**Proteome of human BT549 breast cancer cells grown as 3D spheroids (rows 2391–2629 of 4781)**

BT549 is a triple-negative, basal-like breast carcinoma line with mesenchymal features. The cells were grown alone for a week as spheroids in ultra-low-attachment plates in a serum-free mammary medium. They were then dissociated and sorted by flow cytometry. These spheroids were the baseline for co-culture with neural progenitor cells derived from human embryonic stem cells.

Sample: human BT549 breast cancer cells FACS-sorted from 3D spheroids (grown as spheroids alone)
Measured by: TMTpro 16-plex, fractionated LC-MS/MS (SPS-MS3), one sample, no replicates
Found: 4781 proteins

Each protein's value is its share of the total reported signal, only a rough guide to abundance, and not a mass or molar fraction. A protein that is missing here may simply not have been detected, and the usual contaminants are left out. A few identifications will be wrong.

gene,protein_name,amount (ppm)
SYF2,Pre-mRNA-splicing factor SYF2,59
ANAPC7,Anaphase-promoting complex subunit 7,59
HSDL2,Hydroxysteroid dehydrogenase-like protein 2,59
GBP2,Guanylate-binding protein 2,59
CUL4A,Cullin-4A,59
RAD18,E3 ubiquitin-protein ligase RAD18,59
MIF,Macrophage migration inhibitory factor,59
SGF29,SAGA-associated factor 29,59
NDE1,Nuclear distribution protein nudE homolog 1,59
RANBP9,Ran-binding protein 9,59
LYPLAL1,Lysophospholipase-like protein 1,58
SPC25,Kinetochore protein Spc25,58
DIS3L2,DIS3-like exonuclease 2,58
SRFBP1,Serum response factor-binding protein 1,58
RABGGTB,Geranylgeranyl transferase type-2 subunit beta,58
AP1G2,AP-1 complex subunit gamma-like 2,58
RAB13,Ras-related protein Rab-13,58
RAB5B,Ras-related protein Rab-5B,58
ABAT,"4-aminobutyrate aminotransferase, mitochondrial",58
BAIAP2,BAR/IMD domain-containing adapter protein 2,58
PAXX,Protein PAXX,58
NDUFS7,"NADH dehydrogenase [ubiquinone] iron-sulfur protein 7, mitochondrial",58
CROCC,Rootletin,58
ENOPH1,Enolase-phosphatase E1,58
PPP2R5A,Serine/threonine-protein phosphatase 2A 56 kDa regulatory subunit alpha isoform,58
TARS2,"Threonine--tRNA ligase, mitochondrial",58
DHFR,Dihydrofolate reductase,58
INTS13,Integrator complex subunit 13,57
ECE1,Endothelin-converting enzyme 1,57
DSG2,Desmoglein-2,57
ARL3,ADP-ribosylation factor-like protein 3,57
TNFAIP8,Tumor necrosis factor alpha-induced protein 8,57
RPS26,Small ribosomal subunit protein eS26,57
KPNA3,Importin subunit alpha-4,57
TRIM56,E3 ubiquitin-protein ligase TRIM56,57
NIP7,60S ribosome subunit biogenesis protein NIP7 homolog,57
ATP1B3,Sodium/potassium-transporting ATPase subunit beta-3,57
SAR1A,Small COPII coat GTPase SAR1A,57
HS1BP3,HCLS1-binding protein 3,57
CDK4,Cyclin-dependent kinase 4,57
VDAC2,Non-selective voltage-gated ion channel VDAC2,57
CUTC,Copper homeostasis protein cutC homolog,57
SEC24B,Protein transport protein Sec24B,57
DHTKD1,2-oxoadipate dehydrogenase complex component E1,56
DPM1,Dolichol-phosphate mannosyltransferase subunit 1,56
IFIT5,Interferon-induced protein with tetratricopeptide repeats 5,56
PYCR2,Pyrroline-5-carboxylate reductase 2,56
ACAD9,"Complex I assembly factor ACAD9, mitochondrial",56
EFHD1,EF-hand domain-containing protein D1,56
UBE2V2,Ubiquitin-conjugating enzyme E2 variant 2,56
PELO,Protein pelota homolog,56
EEF2K,Eukaryotic elongation factor 2 kinase,56
MRPL24,Large ribosomal subunit protein uL24m,56
SPATA20,Spermatogenesis-associated protein 20,56
CKS1B,Cyclin-dependent kinases regulatory subunit 1,56
MRPL44,Large ribosomal subunit protein mL44,56
BCAM,Basal cell adhesion molecule,56
U2AF1,Splicing factor U2AF 35 kDa subunit,56
CERT1,Ceramide transfer protein,56
PCCA,"Propionyl-CoA carboxylase alpha chain, mitochondrial",56
MYH11,Myosin-11,56
OSBPL9,Oxysterol-binding protein-related protein 9,56
METAP1,Methionine aminopeptidase 1,56
SPC24,Kinetochore protein Spc24,56
IKBIP,Inhibitor of nuclear factor kappa-B kinase-interacting protein,56
MRPL28,Large ribosomal subunit protein bL28m,55
ITGA2,Integrin alpha-2,55
MARCKS,Myristoylated alanine-rich C-kinase substrate,55
OVCA2,Esterase OVCA2,55
EPM2AIP1,EPM2A-interacting protein 1,55
STOM,Stomatin,55
GPALPP1,GPALPP motifs-containing protein 1,55
GABARAPL2,Gamma-aminobutyric acid receptor-associated protein-like 2,55
ZNF185,Zinc finger protein 185,55
ACSL4,Long-chain-fatty-acid--CoA ligase 4,55
UBXN6,UBX domain-containing protein 6,55
DHX36,ATP-dependent DNA/RNA helicase DHX36,55
RIF1,Telomere-associated protein RIF1,55
AGO2,Protein argonaute-2,55
RRP9,U3 small nucleolar RNA-interacting protein 2,55
RIPK1,Receptor-interacting serine/threonine-protein kinase 1,55
TRMT112,Multifunctional methyltransferase subunit TRM112-like protein,55
UPF3B,Regulator of nonsense transcripts 3B,55
HTATIP2,Protein HTATIP2,55
TP53RK,EKC/KEOPS complex subunit TP53RK,55
MPHOSPH10,U3 small nucleolar ribonucleoprotein protein MPP10,55
PIP4K2B,Phosphatidylinositol 5-phosphate 4-kinase type-2 beta,55
PPWD1,Peptidylprolyl isomerase domain and WD repeat-containing protein 1,55
NUFIP2,FMR1-interacting protein NUFIP2,54
MYLK,"Myosin light chain kinase, smooth muscle",54
UNC119B,Protein unc-119 homolog B,54
MNAT1,CDK-activating kinase assembly factor MAT1,54
PPP1R9B,Neurabin-2,54
FAM98A,Protein FAM98A,54
RRP15,RRP15-like protein,54
CIC,Protein capicua homolog,54
LSG1,Large subunit GTPase 1 homolog,54
EXOSC1,Exosome complex component CSL4,54
KRI1,Protein KRI1 homolog,54
BACC1,BPTF-associated chromatin complex component 1,54
TRAPPC5,Trafficking protein particle complex subunit 5,54
NCK2,Cytoplasmic protein NCK2,54
CTTNBP2NL,CTTNBP2 N-terminal-like protein,54
EML2,Echinoderm microtubule-associated protein-like 2,54
PPIC,Peptidyl-prolyl cis-trans isomerase C,54
STX5,Syntaxin-5,54
VPS33A,Vacuolar protein sorting-associated protein 33A,54
WASH2P,WAS protein family homolog 2,54
PREPL,Prolyl endopeptidase-like,53
MAPKAPK2,MAP kinase-activated protein kinase 2,53
ELMO1,Engulfment and cell motility protein 1,53
EXOSC4,Exosome complex component RRP41,53
STX6,Syntaxin-6,53
WDR11,WD repeat-containing protein 11,53
CBS,Cystathionine beta-synthase,53
AGPS,"Alkyldihydroxyacetonephosphate synthase, peroxisomal",53
POLR2C,DNA-directed RNA polymerase II subunit RPB3,53
VDAC3,Non-selective voltage-gated ion channel VDAC3,53
PLA2G15,Lysosomal phospholipase A and acyltransferase,53
ATG5,Autophagy protein 5,53
PCDHA3,Protocadherin alpha-3,53
UQCC1,Ubiquinol-cytochrome c reductase complex assembly factor 1,53
NT5C,"5'(3')-deoxyribonucleotidase, cytosolic type",53
CHMP2B,Charged multivesicular body protein 2b,53
UHRF1,E3 ubiquitin-protein ligase UHRF1,53
TPP1,Tripeptidyl-peptidase 1,53
HMMR,Hyaluronan mediated motility receptor,53
ATG2B,Autophagy-related protein 2 homolog B,53
AKT1,RAC-alpha serine/threonine-protein kinase,53
DYNLRB1,Dynein light chain roadblock-type 1,53
QNG1,Queuosine 5'-phosphate N-glycosylase/hydrolase,53
KIF4A,Chromosome-associated kinesin KIF4A,52
VPS51,Vacuolar protein sorting-associated protein 51 homolog,52
MAGED1,Melanoma-associated antigen D1,52
ARMH3,Armadillo-like helical domain-containing protein 3,52
COL2A1,Collagen alpha-1(II) chain,52
THOC3,THO complex subunit 3,52
EFEMP1,EGF-containing fibulin-like extracellular matrix protein 1,52
MIOS,GATOR2 complex protein MIOS,52
SNX8,Sorting nexin-8,52
INPP4B,Inositol polyphosphate 4-phosphatase type II,52
ATP5PD,"ATP synthase peripheral stalk subunit d, mitochondrial",52
NT5C3A,Cytosolic 5'-nucleotidase 3A,52
CYB5R3,NADH-cytochrome b5 reductase 3,52
ZYX,Zyxin,52
DYNLT1,Dynein light chain Tctex-type 1,52
MINPP1,Multiple inositol polyphosphate phosphatase 1,52
NDUFAF3,NADH dehydrogenase [ubiquinone] 1 alpha subcomplex assembly factor 3,52
DCK,Deoxycytidine kinase,52
PBRM1,Protein polybromo-1,52
ZFYVE1,Zinc finger FYVE domain-containing protein 1,52
ELP6,Elongator complex protein 6,52
TNPO3,Transportin-3,52
TBC1D5,TBC1 domain family member 5,52
ZMYND8,MYND-type zinc finger-containing chromatin reader ZMYND8,52
GNA13,Guanine nucleotide-binding protein subunit alpha-13,52
CSTF2T,Cleavage stimulation factor subunit 2 tau variant,52
RNGTT,mRNA-capping enzyme,52
ADI1,Acireductone dioxygenase,52
FN3KRP,Ketosamine-3-kinase,51
NDUFAF4,NADH dehydrogenase [ubiquinone] 1 alpha subcomplex assembly factor 4,51
QRICH1,Transcriptional regulator QRICH1,51
UBE2A,Ubiquitin-conjugating enzyme E2 A,51
RABEPK,Rab9 effector protein with kelch motifs,51
SEPTIN10,Septin-10,51
GTPBP1,GTP-binding protein 1,51
KPNA6,Importin subunit alpha-7,51
SUZ12,Polycomb protein SUZ12,51
RSRC2,Arginine/serine-rich coiled-coil protein 2,51
KRR1,KRR1 small subunit processome component homolog,51
XAB2,Pre-mRNA-splicing factor SYF1,51
MRPS18B,Small ribosomal subunit protein mS40,51
KEAP1,Kelch-like ECH-associated protein 1,51
CIT,Citron Rho-interacting kinase,51
DENND4C,DENN domain-containing protein 4C,51
POLR2E,"DNA-directed RNA polymerases I, II, and III subunit RPABC1",51
PFDN5,Prefoldin subunit 5,51
AGRN,Agrin,51
MAK16,Protein MAK16 homolog,51
NEDD8-MDP1,NEDD8-MDP1 readthrough,51
SLC12A2,Solute carrier family 12 member 2,51
MPDZ,Multiple PDZ domain protein,51
CASP8,Caspase-8,50
ITSN2,Intersectin-2,50
UBE3C,Ubiquitin-protein ligase E3C,50
CTDP1,RNA polymerase II subunit A C-terminal domain phosphatase,50
ARIH1,E3 ubiquitin-protein ligase ARIH1,50
TRMT1,tRNA (guanine(26)-N(2))-dimethyltransferase,50
MAN2A1,Alpha-mannosidase 2,50
SMN1,Survival motor neuron protein,50
DVL2,Segment polarity protein dishevelled homolog DVL-2,50
PHF6,PHD finger protein 6,50
LANCL2,LanC-like protein 2,50
RTN4IP1,"NAD(P)H oxidoreductase RTN4IP1, mitochondrial",50
ERH,Enhancer of rudimentary homolog,50
CHML,Rab proteins geranylgeranyltransferase component A 2,50
METAP2,Methionine aminopeptidase 2,50
TK1,"Thymidine kinase, cytosolic",50
PKN1,Serine/threonine-protein kinase N1,50
VAMP2,Vesicle-associated membrane protein 2,50
PCNT,Pericentrin,50
NOL10,Nucleolar protein 10,50
POLR1B,DNA-directed RNA polymerase I subunit RPA2,50
KIF13A,Kinesin-like protein KIF13A,50
EIF1,Eukaryotic translation initiation factor 1,50
MED15,Mediator of RNA polymerase II transcription subunit 15,50
ADO,2-aminoethanethiol dioxygenase,49
NCAPH,Condensin complex subunit 2,49
CPVL,Probable serine carboxypeptidase CPVL,49
NOP9,Nucleolar protein 9,49
PRPF38A,Pre-mRNA-splicing factor 38A,49
GABPA,GA-binding protein alpha chain,49
ACP1,Low molecular weight phosphotyrosine protein phosphatase,49
FDXR,"NADPH:adrenodoxin oxidoreductase, mitochondrial",49
RBM6,RNA-binding protein 6,49
RNF14,E3 ubiquitin-protein ligase RNF14,49
PPP2R1B,Serine/threonine-protein phosphatase 2A 65 kDa regulatory subunit A beta isoform,49
ALDH16A1,Aldehyde dehydrogenase family 16 member A1,49
SCAMP1,Secretory carrier-associated membrane protein 1,49
STRN3,Striatin-3,49
ARHGEF10,Rho guanine nucleotide exchange factor 10,49
POLR1A,DNA-directed RNA polymerase I subunit RPA1,49
PNKP,Bifunctional polynucleotide phosphatase/kinase,49
NDUFA6,NADH dehydrogenase [ubiquinone] 1 alpha subcomplex subunit 6,49
MRPL9,Large ribosomal subunit protein bL9m,49
UBE2Q1,Ubiquitin-conjugating enzyme E2 Q1,49
PRC1,Protein regulator of cytokinesis 1,49
PLBD2,Putative phospholipase B-like 2,49
ASAP1,"Arf-GAP with SH3 domain, ANK repeat and PH domain-containing protein 1",49
WDR6,tRNA (34-2'-O)-methyltransferase regulator WDR6,49
C1orf52,UPF0690 protein C1orf52,49
COL4A2,Collagen alpha-2(IV) chain,49
IRF2BPL,Probable E3 ubiquitin-protein ligase IRF2BPL,49
EDF1,Endothelial differentiation-related factor 1,48
MON2,Protein MON2 homolog,48
BAG5,BAG family molecular chaperone regulator 5,48
WRNIP1,ATPase WRNIP1,48
LEO1,RNA polymerase-associated protein LEO1,48
NDUFS4,"NADH dehydrogenase [ubiquinone] iron-sulfur protein 4, mitochondrial",48